## Os09g0446800, Formate--tetrahydrofolate ligase in Oryza sativa

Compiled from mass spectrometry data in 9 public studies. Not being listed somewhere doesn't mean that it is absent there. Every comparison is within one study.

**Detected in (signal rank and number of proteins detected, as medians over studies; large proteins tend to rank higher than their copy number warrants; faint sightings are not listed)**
- seed [#180 of 6000 (1 study)]
- seedling [#250 of 4200 (1 study)]
- leaf [#400 of 7500 (5 studies, 170 to 630)]
- shoot (Oryza sativa with Rhizoctonia solani) [#450 of 4300 (1 study)]
- shoot [#460 of 4300 (1 study)]
- cultured cells [#680 of 1900 (1 study)]

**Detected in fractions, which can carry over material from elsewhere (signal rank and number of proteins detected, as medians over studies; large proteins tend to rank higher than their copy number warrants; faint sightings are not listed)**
- mature grain, starch granules [#280 of 1200 (1 study)]
- shoot, extracellular vesicles [#630 of 3900 (1 study)]
- shoot, extracellular vesicles (Oryza sativa with Rhizoctonia solani) [#690 of 3300 (1 study)]

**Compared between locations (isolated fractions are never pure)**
- Oryza sativa; seed vs leaf: 1.7x higher (n=3)